Soleus muscle proteins in Wfs1-deficient versus wild-type mice

Soleus muscle, a slow-twitch oxidative muscle, was compared between mice lacking Wfs1 and wild-type mice. Wfs1 encodes wolframin, an endoplasmic reticulum membrane protein. Its loss causes ER stress and a progressive fall in insulin, and underlies Wolfram syndrome, which combines diabetes, optic atrophy and deafness. The study asked whether muscle mitochondrial content and function change in this model.

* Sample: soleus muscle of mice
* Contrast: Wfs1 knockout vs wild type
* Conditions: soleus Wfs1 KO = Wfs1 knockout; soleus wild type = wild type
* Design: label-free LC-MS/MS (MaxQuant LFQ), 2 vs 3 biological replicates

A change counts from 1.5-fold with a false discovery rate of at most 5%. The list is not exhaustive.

Of 2404 proteins tested, none was higher and 1 lower in “soleus Wfs1 KO” than in “soleus wild type”.

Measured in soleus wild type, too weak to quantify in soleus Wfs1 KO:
* Wolframin (Wfs1) [3/3 replicates]

Wolframin was found in wild-type soleus but was not detected in the knockout muscle, which confirms the genotype. The comparison rests on few animals, so modest shifts in soleus proteins could go undetected.